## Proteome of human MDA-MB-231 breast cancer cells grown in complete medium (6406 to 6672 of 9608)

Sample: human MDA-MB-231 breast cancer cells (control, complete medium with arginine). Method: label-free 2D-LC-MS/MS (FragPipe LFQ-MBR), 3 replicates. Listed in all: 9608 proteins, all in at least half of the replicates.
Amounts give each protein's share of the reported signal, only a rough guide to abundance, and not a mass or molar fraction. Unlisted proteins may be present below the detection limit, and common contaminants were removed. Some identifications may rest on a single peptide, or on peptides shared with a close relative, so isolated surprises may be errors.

| Gene | Protein name | Abundance (ppm) | Found in |
| --- | --- | --- | --- |
| PEX13 | Peroxisomal membrane protein PEX13 | 3.8 | 3/3 |
| MAST4 | Microtubule-associated serine/threonine-protein kinase 4 | 3.8 | 3/3 |
| TRIT1 | tRNA dimethylallyltransferase | 3.8 | 3/3 |
| CYTH3 | Cytohesin-3 | 3.8 | 3/3 |
| ZCCHC4 | rRNA N(6)-adenosine-methyltransferase ZCCHC4 | 3.8 | 3/3 |
| HSD17B7 | 3-keto-steroid reductase/17-beta-hydroxysteroid dehydrogenase 7 | 3.8 | 3/3 |
| ENST00000548729.1 |  | 3.8 | 3/3 |
| GIMAP2 | GTPase IMAP family member 2 | 3.8 | 2/3 |
| PLA2G15 | Lysosomal phospholipase A and acyltransferase | 3.8 | 3/3 |
| SYTL4 | Synaptotagmin-like protein 4 | 3.8 | 3/3 |
| EPHA4 | Ephrin type-A receptor 4 | 3.8 | 3/3 |
| UBE2F | NEDD8-conjugating enzyme UBE2F | 3.7 | 3/3 |
| PAG1 | Phosphoprotein associated with glycosphingolipid-enriched microdomains 1 | 3.7 | 3/3 |
| INPP4B | Inositol polyphosphate 4-phosphatase type II | 3.7 | 3/3 |
| MAF1 | Repressor of RNA polymerase III transcription MAF1 homolog | 3.7 | 3/3 |
| KATNAL1 | Katanin p60 ATPase-containing subunit A-like 1 | 3.7 | 3/3 |
| MED13 | Mediator of RNA polymerase II transcription subunit 13 | 3.7 | 3/3 |
| PRMT9 | Protein arginine N-methyltransferase 9 | 3.7 | 3/3 |
| APLF | Aprataxin and PNK-like factor | 3.7 | 3/3 |
| MLH3 | DNA mismatch repair protein Mlh3 | 3.7 | 3/3 |
| GNB5 | Guanine nucleotide-binding protein subunit beta-5 | 3.7 | 3/3 |
| LIN54 | Protein lin-54 homolog | 3.7 | 3/3 |
| SDR39U1 | Epimerase family protein SDR39U1 | 3.7 | 3/3 |
| MARCHF6 | E3 ubiquitin-protein ligase MARCHF6 | 3.7 | 3/3 |
| HMOX1 | Heme oxygenase 1 | 3.7 | 3/3 |
| APBA2 | Amyloid-beta A4 precursor protein-binding family A member 2 | 3.7 | 3/3 |
| ASB9 | Ankyrin repeat and SOCS box protein 9 | 3.7 | 3/3 |
| UBAP1 | Ubiquitin-associated protein 1 | 3.7 | 3/3 |
| ENG | Endoglin | 3.7 | 3/3 |
| VANGL1 | Vang-like protein 1 | 3.7 | 3/3 |
| ZBED5 | Zinc finger BED domain-containing protein 5 | 3.7 | 3/3 |
| PEX1 | Peroxisomal ATPase PEX1 | 3.7 | 3/3 |
| KMT2B | Histone-lysine N-methyltransferase 2B | 3.7 | 3/3 |
| KLHL4 | Kelch-like protein 4 | 3.7 | 3/3 |
| SMARCAL1 | SWI/SNF-related matrix-associated actin-dependent regulator of chromatin subfamily A-like protein 1 | 3.7 | 3/3 |
| KDM6A | Lysine-specific demethylase 6A | 3.7 | 3/3 |
| NAB2 | NGFI-A-binding protein 2 | 3.7 | 3/3 |
| ZRSR2 | U2 small nuclear ribonucleoprotein auxiliary factor 35 kDa subunit-related protein 2 | 3.7 | 3/3 |
| DAB2IP | Disabled homolog 2-interacting protein | 3.7 | 3/3 |
| ENST00000361905.4 |  | 3.7 | 3/3 |
| TRMT11 | tRNA (guanine(10)-N(2))-methyltransferase TRMT11 | 3.7 | 3/3 |
| GZF1 | GDNF-inducible zinc finger protein 1 | 3.7 | 3/3 |
| TTC7B | Tetratricopeptide repeat protein 7B | 3.7 | 3/3 |
| DNAJC6 | Auxilin | 3.7 | 3/3 |
| CYP2S1 | Cytochrome P450 2S1 | 3.7 | 3/3 |
| UPF3A | Regulator of nonsense transcripts 3A | 3.7 | 3/3 |
| MITF | Microphthalmia-associated transcription factor | 3.7 | 3/3 |
| C1orf50 | Uncharacterized protein C1orf50 | 3.7 | 3/3 |
| ZNF592 | Zinc finger protein 592 | 3.7 | 3/3 |
| RAB3A | Ras-related protein Rab-3A | 3.7 | 3/3 |
| KANSL1 | KAT8 regulatory NSL complex subunit 1 | 3.7 | 3/3 |
| FOXO3 | Forkhead box protein O3 | 3.7 | 3/3 |
| FKRP | Ribitol 5-phosphate transferase FKRP | 3.6 | 3/3 |
| MPP7 | MAGUK p55 subfamily member 7 | 3.6 | 3/3 |
| PPP1R37 | Protein phosphatase 1 regulatory subunit 37 | 3.6 | 3/3 |
| TXNL4B | Thioredoxin-like protein 4B | 3.6 | 3/3 |
| ACTMAP | Actin maturation protease | 3.6 | 3/3 |
| PHF12 | PHD finger protein 12 | 3.6 | 3/3 |
| PIGU | GPI-anchor transamidase component PIGU | 3.6 | 3/3 |
| RBL2 | Retinoblastoma-like protein 2 | 3.6 | 3/3 |
| FITM2 | Acyl-coenzyme A diphosphatase FITM2 | 3.6 | 3/3 |
| CRCP | DNA-directed RNA polymerase III subunit RPC9 | 3.6 | 3/3 |
| ZNF512B | Zinc finger protein 512B | 3.6 | 3/3 |
| ZNF800 | Zinc finger protein 800 | 3.6 | 3/3 |
| ZCCHC10 | Zinc finger CCHC domain-containing protein 10 | 3.6 | 3/3 |
| SUMF1 | Formylglycine-generating enzyme | 3.6 | 3/3 |
| IFT20 | Intraflagellar transport protein 20 homolog | 3.6 | 3/3 |
| MYO10 | Unconventional myosin-X | 3.6 | 3/3 |
| SLC39A1 | Zinc transporter ZIP1 | 3.6 | 3/3 |
| TGFB1 | Transforming growth factor beta-1 proprotein | 3.6 | 3/3 |
| GKAP1 | G kinase-anchoring protein 1 | 3.6 | 3/3 |
| HNRNPU | Heterogeneous nuclear ribonucleoprotein U | 3.6 | 2/3 |
| SKIC2 | Superkiller complex protein 2 | 3.6 | 3/3 |
| PKNOX1 | Homeobox protein PKNOX1 | 3.6 | 3/3 |
| GATC | Glutamyl-tRNA(Gln) amidotransferase subunit C, mitochondrial | 3.6 | 3/3 |
| CHPT1 | Cholinephosphotransferase 1 | 3.6 | 3/3 |
| TFPT | TCF3 fusion partner | 3.5 | 3/3 |
| IFIH1 | Interferon-induced helicase C domain-containing protein 1 | 3.5 | 3/3 |
| ESPL1 | Separin | 3.5 | 3/3 |
| CCP110 | Centriolar coiled-coil protein of 110 kDa | 3.5 | 3/3 |
| ENST00000361101.4 |  | 3.5 | 3/3 |
| SAP30L | Histone deacetylase complex subunit SAP30L | 3.5 | 3/3 |
| ITFG2 | KICSTOR complex protein ITFG2 | 3.5 | 3/3 |
| DST | Dystonin | 3.5 | 3/3 |
| CERS5 | Ceramide synthase 5 | 3.5 | 3/3 |
| CHST11 | Carbohydrate sulfotransferase 11 | 3.5 | 3/3 |
| SPRY2 | Protein sprouty homolog 2 | 3.5 | 3/3 |
| CENPE | Centromere-associated protein E | 3.5 | 3/3 |
| RAB11FIP2 | Rab11 family-interacting protein 2 | 3.5 | 3/3 |
| TNFAIP1 | BTB/POZ domain-containing adapter for CUL3-mediated RhoA degradation protein 2 | 3.5 | 3/3 |
| SOS1 | Son of sevenless homolog 1 | 3.5 | 3/3 |
| SELENOK | Selenoprotein K | 3.5 | 3/3 |
| ENST00000282605.4 |  | 3.5 | 3/3 |
| GGCX | Vitamin K-dependent gamma-carboxylase | 3.5 | 3/3 |
| FANCA | Fanconi anemia group A protein | 3.5 | 3/3 |
| ENST00000443020.2 |  | 3.5 | 3/3 |
| SLC25A44 | Solute carrier family 25 member 44 | 3.5 | 3/3 |
| CASP9 | Caspase-9 | 3.5 | 3/3 |
| FAM234A | Protein FAM234A | 3.5 | 3/3 |
| ING1 | Inhibitor of growth protein 1 | 3.5 | 3/3 |
| FGD1 | FYVE, RhoGEF and PH domain-containing protein 1 | 3.5 | 3/3 |
| STRIP2 | Striatin-interacting protein 2 | 3.5 | 3/3 |
| ENST00000338508.4 |  | 3.5 | 3/3 |
| ANKH | Mineralization regulator ANKH | 3.5 | 3/3 |
| JADE1 | Protein Jade-1 | 3.5 | 3/3 |
| OBI1 | ORC ubiquitin ligase 1 | 3.5 | 3/3 |
| NAP1L5 | Nucleosome assembly protein 1-like 5 | 3.5 | 3/3 |
| USP6NL | USP6 N-terminal-like protein | 3.5 | 3/3 |
| EPC1 | Enhancer of polycomb homolog 1 | 3.5 | 3/3 |
| RNF34 | E3 ubiquitin-protein ligase RNF34 | 3.5 | 3/3 |
| OSTC | Oligosaccharyltransferase complex subunit OSTC | 3.5 | 3/3 |
| TMEM161A | Transmembrane protein 161A | 3.5 | 3/3 |
| ENST00000354900.3 |  | 3.4 | 3/3 |
| XYLB | Xylulose kinase | 3.4 | 3/3 |
| ZBED6 | Zinc finger BED domain-containing protein 6 | 3.4 | 3/3 |
| ZSCAN18 | Zinc finger and SCAN domain-containing protein 18 | 3.4 | 3/3 |
| EIF2AK3 | Eukaryotic translation initiation factor 2-alpha kinase 3 | 3.4 | 3/3 |
| NUMBL | Numb-like protein | 3.4 | 3/3 |
| FAM3A | Protein FAM3A | 3.4 | 3/3 |
| IVNS1ABP | Influenza virus NS1A-binding protein | 3.4 | 3/3 |
| PCLAF | PCNA-associated factor | 3.4 | 3/3 |
| CEP120 | Centrosomal protein of 120 kDa | 3.4 | 3/3 |
| POLD4 | DNA polymerase delta subunit 4 | 3.4 | 3/3 |
| PGS1 | CDP-diacylglycerol--glycerol-3-phosphate 3-phosphatidyltransferase, mitochondrial | 3.4 | 3/3 |
| R3HDM2 |  | 3.4 | 3/3 |
| SSH2 | Protein phosphatase Slingshot homolog 2 | 3.4 | 3/3 |
| CEP78 | Centrosomal protein of 78 kDa | 3.4 | 3/3 |
| TMCO4 | Transmembrane and coiled-coil domain-containing protein 4 | 3.4 | 3/3 |
| OFD1 | Centriole and centriolar satellite protein OFD1 | 3.4 | 3/3 |
| PUS3 | tRNA pseudouridine(38/39) synthase | 3.4 | 3/3 |
| TRPC4AP | Short transient receptor potential channel 4-associated protein | 3.4 | 3/3 |
| TNRC6A | Trinucleotide repeat-containing gene 6A protein | 3.4 | 3/3 |
| CAPN15 | Calpain-15 | 3.4 | 3/3 |
| ERC2 | ERC protein 2 | 3.4 | 3/3 |
| ARHGEF26 | Rho guanine nucleotide exchange factor 26 | 3.4 | 3/3 |
| HMGXB4 | HMG domain-containing protein 4 | 3.4 | 3/3 |
| CHMP4C | Charged multivesicular body protein 4c | 3.4 | 3/3 |
| HIRA | Protein HIRA | 3.4 | 3/3 |
| KCT2 | Keratinocyte-associated transmembrane protein 2 | 3.4 | 3/3 |
| ENST00000443035.3 |  | 3.4 | 3/3 |
| CNST | Consortin | 3.4 | 3/3 |
| MACO1 | Macoilin | 3.4 | 3/3 |
| ATRN | Attractin | 3.4 | 3/3 |
| TWSG1 | Twisted gastrulation protein homolog 1 | 3.4 | 3/3 |
| CD320 | CD320 antigen | 3.4 | 3/3 |
| ADCY9 | Adenylate cyclase type 9 | 3.4 | 3/3 |
| ATP9B | Probable phospholipid-transporting ATPase IIB | 3.4 | 3/3 |
| CCDC82 | Coiled-coil domain-containing protein 82 | 3.4 | 3/3 |
| BRI3 | Membrane protein BRI3 | 3.4 | 3/3 |
| PHF20L1 | PHD finger protein 20-like protein 1 | 3.4 | 3/3 |
| CPTP | Ceramide-1-phosphate transfer protein | 3.4 | 3/3 |
| BICC1 | Protein bicaudal C homolog 1 | 3.4 | 3/3 |
| STXBP4 | Syntaxin-binding protein 4 | 3.4 | 3/3 |
| KLHL5 | Kelch-like protein 5 | 3.3 | 3/3 |
| CENPO | Centromere protein O | 3.3 | 3/3 |
| FAIM | Fas apoptotic inhibitory molecule 1 | 3.3 | 3/3 |
| WDR7 | WD repeat-containing protein 7 | 3.3 | 3/3 |
| VPS13D | Intermembrane lipid transfer protein VPS13D | 3.3 | 3/3 |
| NOP9 | Nucleolar protein 9 | 3.3 | 3/3 |
| SPRY1 | Protein sprouty homolog 1 | 3.3 | 3/3 |
| TOX2 | TOX high mobility group box family member 2 | 3.3 | 3/3 |
| ENST00000266775.9 |  | 3.3 | 3/3 |
| ANKRD16 | Ankyrin repeat domain-containing protein 16 | 3.3 | 3/3 |
| RIC1 | Guanine nucleotide exchange factor subunit RIC1 | 3.3 | 3/3 |
| PRDM10 | PR domain zinc finger protein 10 | 3.3 | 3/3 |
| TNFRSF12A | Tumor necrosis factor receptor superfamily member 12A | 3.3 | 3/3 |
| PLPP1 | Phospholipid phosphatase 1 | 3.3 | 2/3 |
| ALKBH3 | Alpha-ketoglutarate-dependent dioxygenase alkB homolog 3 | 3.3 | 3/3 |
| LIPT2 | Octanoyl-[acyl-carrier-protein]:protein N-octanoyltransferase LIPT2, mitochondrial | 3.3 | 3/3 |
| NBEAL1 | Neurobeachin-like protein 1 | 3.3 | 3/3 |
| GPATCH2 | G patch domain-containing protein 2 | 3.3 | 3/3 |
| SUPT7L | STAGA complex 65 subunit gamma | 3.3 | 3/3 |
| EXD2 | Exonuclease 3'-5' domain-containing protein 2 | 3.3 | 3/3 |
| CYB561 | Transmembrane ascorbate-dependent reductase CYB561 | 3.3 | 3/3 |
| H2BC18 | Histone H2B type 2-F | 3.3 | 3/3 |
| ADAT1 | tRNA-specific adenosine deaminase 1 | 3.3 | 3/3 |
| FASTKD1 | FAST kinase domain-containing protein 1, mitochondrial | 3.3 | 3/3 |
| RHBDF1 | Inactive rhomboid protein 1 | 3.3 | 3/3 |
| CKLF | Chemokine-like factor | 3.3 | 3/3 |
| SCAPER | S phase cyclin A-associated protein in the endoplasmic reticulum | 3.3 | 3/3 |
| KDM6B | Lysine-specific demethylase 6B | 3.3 | 3/3 |
| TMEM50A | Transmembrane protein 50A | 3.3 | 3/3 |
| TNFRSF10D | Tumor necrosis factor receptor superfamily member 10D | 3.3 | 3/3 |
| SEC11C | Signal peptidase complex catalytic subunit SEC11C | 3.3 | 3/3 |
| MTNAP1 | Mitochondrial nucleoid-associated protein 1 | 3.3 | 3/3 |
| ENTPD5 | Nucleoside diphosphate phosphatase ENTPD5 | 3.3 | 3/3 |
| RERE | Arginine-glutamic acid dipeptide repeats protein | 3.3 | 3/3 |
| IFITM3 | Interferon-induced transmembrane protein 3 | 3.3 | 3/3 |
| CRTC1 | CREB-regulated transcription coactivator 1 | 3.3 | 3/3 |
| PEDS1 | Plasmanylethanolamine desaturase 1 | 3.3 | 3/3 |
| APBA3 | Amyloid-beta A4 precursor protein-binding family A member 3 | 3.3 | 3/3 |
| ACTR6 | Actin-related protein 6 | 3.3 | 3/3 |
| GPAT4 | Glycerol-3-phosphate acyltransferase 4 | 3.3 | 3/3 |
| EVI5L | EVI5-like protein | 3.3 | 3/3 |
| ZDHHC3 | Palmitoyltransferase ZDHHC3 | 3.3 | 3/3 |
| C2orf69 | Mitochondrial protein C2orf69 | 3.3 | 3/3 |
| RIN3 | Ras and Rab interactor 3 | 3.3 | 3/3 |
| KDM1B | Lysine-specific histone demethylase 2 | 3.3 | 3/3 |
| DNAJB14 | DnaJ homolog subfamily B member 14 | 3.3 | 3/3 |
| GSKIP | GSK3B-interacting protein | 3.3 | 3/3 |
| PPCDC | Phosphopantothenoylcysteine decarboxylase | 3.3 | 3/3 |
| CLCN2 | Chloride channel protein 2 | 3.3 | 3/3 |
| PHKA2 | Phosphorylase b kinase regulatory subunit alpha, liver isoform | 3.3 | 3/3 |
| EME1 | Structure-specific endonuclease subunit EME1 | 3.3 | 3/3 |
| TPRKB | EKC/KEOPS complex subunit TPRKB | 3.3 | 3/3 |
| MCL1 | Induced myeloid leukemia cell differentiation protein Mcl-1 | 3.3 | 3/3 |
| PYCARD | Apoptosis-associated speck-like protein containing a CARD | 3.3 | 3/3 |
| FEM1B | Protein fem-1 homolog B | 3.3 | 3/3 |
| TECPR1 | Tectonin beta-propeller repeat-containing protein 1 | 3.2 | 3/3 |
| MSANTD2 | Myb/SANT-like DNA-binding domain-containing protein 2 | 3.2 | 3/3 |
| CTC1 | CST complex subunit CTC1 | 3.2 | 3/3 |
| WDFY2 | WD repeat and FYVE domain-containing protein 2 | 3.2 | 3/3 |
| SLC38A2 | Sodium-coupled neutral amino acid symporter 2 | 3.2 | 3/3 |
| PDE8B | High affinity cAMP-specific and IBMX-insensitive 3',5'-cyclic phosphodiesterase 8B | 3.2 | 3/3 |
| DPP8 | Dipeptidyl peptidase 8 | 3.2 | 3/3 |
| PLEKHA3 | Pleckstrin homology domain-containing family A member 3 | 3.2 | 3/3 |
| TOMM40L | Mitochondrial import receptor subunit TOM40B | 3.2 | 3/3 |
| KLHL29 | Kelch-like protein 29 | 3.2 | 3/3 |
| TTC28 | Tetratricopeptide repeat protein 28 | 3.2 | 3/3 |
| FAT1 | Protocadherin Fat 1 | 3.2 | 3/3 |
| OTUD5 | OTU domain-containing protein 5 | 3.2 | 3/3 |
| FKBPL | FK506-binding protein-like | 3.2 | 3/3 |
| MAST2 | Microtubule-associated serine/threonine-protein kinase 2 | 3.2 | 3/3 |
| PHETA1 | Sesquipedalian-1 | 3.2 | 3/3 |
| SECISBP2L | Selenocysteine insertion sequence-binding protein 2-like | 3.2 | 3/3 |
| RNASEH1 | Ribonuclease H1 | 3.2 | 3/3 |
| TMUB2 | Transmembrane and ubiquitin-like domain-containing protein 2 | 3.2 | 3/3 |
| CDR2 | Cerebellar degeneration-related protein 2 | 3.2 | 3/3 |
| ITPKC | Inositol-trisphosphate 3-kinase C | 3.2 | 3/3 |
| MCTP1 | Multiple C2 and transmembrane domain-containing protein 1 | 3.2 | 3/3 |
| DENND11 | DENN domain-containing protein 11 | 3.2 | 3/3 |
| SHC3 | SHC-transforming protein 3 | 3.2 | 3/3 |
| BCL2L2 | Bcl-2-like protein 2 | 3.2 | 3/3 |
| TTC21B | Tetratricopeptide repeat protein 21B | 3.2 | 3/3 |
| GIGYF1 | GRB10-interacting GYF protein 1 | 3.2 | 3/3 |
| MINDY1 | Ubiquitin carboxyl-terminal hydrolase MINDY-1 | 3.2 | 3/3 |
| MTHFS | 5-formyltetrahydrofolate cyclo-ligase | 3.2 | 3/3 |
| CCDC106 | Coiled-coil domain-containing protein 106 | 3.2 | 3/3 |
| SIAE | Sialate O-acetylesterase | 3.2 | 3/3 |
| KDM5A | Lysine-specific demethylase 5A | 3.2 | 3/3 |
| PEAR1 | Platelet endothelial aggregation receptor 1 | 3.2 | 3/3 |
| CCND1 | G1/S-specific cyclin-D1 | 3.2 | 3/3 |
| TUSC1 | Tumor suppressor candidate gene 1 protein | 3.2 | 3/3 |
| PARD3B | Partitioning defective 3 homolog B | 3.2 | 3/3 |
| RNF170 | E3 ubiquitin-protein ligase RNF170 | 3.2 | 3/3 |
| APOL2 | Apolipoprotein L2 | 3.2 | 3/3 |
| SIX4 | Homeobox protein SIX4 | 3.2 | 3/3 |
| CDC37L1 | Hsp90 co-chaperone Cdc37-like 1 | 3.2 | 3/3 |
| SCAP | Sterol regulatory element-binding protein cleavage-activating protein | 3.2 | 3/3 |
| DNAJC15 | DnaJ homolog subfamily C member 15 | 3.1 | 3/3 |
| GNA12 | Guanine nucleotide-binding protein subunit alpha-12 | 3.1 | 3/3 |
| PPT2 | Lysosomal thioesterase PPT2 | 3.1 | 3/3 |
| RBM8A | RNA-binding protein 8A | 3.1 | 2/3 |
| SLC11A2 | Natural resistance-associated macrophage protein 2 | 3.1 | 3/3 |
| ENST00000330079.7 |  | 3.1 | 3/3 |
| PI4K2B | Phosphatidylinositol 4-kinase type 2-beta | 3.1 | 3/3 |
| PIEZO1 | Piezo-type mechanosensitive ion channel component 1 | 3.1 | 3/3 |
| CENPS | Centromere protein S | 3.1 | 3/3 |
| ENST00000286067.2 |  | 3.1 | 3/3 |
| RNF41 | E3 ubiquitin-protein ligase NRDP1 | 3.1 | 3/3 |
| DNLZ | DNL-type zinc finger protein | 3.1 | 3/3 |
| PIAS1 | E3 SUMO-protein ligase PIAS1 | 3.1 | 3/3 |
| OSTM1 | Osteopetrosis-associated transmembrane protein 1 | 3.1 | 3/3 |
| MAPDA | N6-Methyl-AMP deaminase | 3.1 | 3/3 |
| ZKSCAN8 | Zinc finger protein with KRAB and SCAN domains 8 | 3.1 | 3/3 |
| ENST00000399953.3 |  | 3.1 | 3/3 |
| KBTBD2 | Kelch repeat and BTB domain-containing protein 2 | 3.1 | 3/3 |